Saccharomyces cerevisiae RIM8, pH-response regulator protein palF/RIM8

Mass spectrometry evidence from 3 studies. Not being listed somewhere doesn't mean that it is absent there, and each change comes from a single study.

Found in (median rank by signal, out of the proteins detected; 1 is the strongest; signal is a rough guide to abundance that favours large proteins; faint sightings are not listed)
• cultured cells; rank 2500 of 3800 (1 study)

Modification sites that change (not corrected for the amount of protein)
• S233 phosphorylation (P53179): 8 days of starvation vs exponential growth, both untreated [Saccharomyces cerevisiae cells grown in SD medium]: quantified only in day 8 untreated (n=3)
• S500 phosphorylation (P53179): nitrogen starvation vs exponential growth, wild type [Saccharomyces cerevisiae wild-type cells grown in synthetic dextrose complete medium]: 1.8× higher (n=6)
• S509 phosphorylation (P53179): 8 days of starvation vs exponential growth, both untreated [Saccharomyces cerevisiae cells grown in SD medium]: quantified only in day 8 untreated (n=3)
• S515 phosphorylation (P53179): nitrogen starvation vs exponential growth, wild type [Saccharomyces cerevisiae wild-type cells grown in synthetic dextrose complete medium]: 3.9× higher (n=6)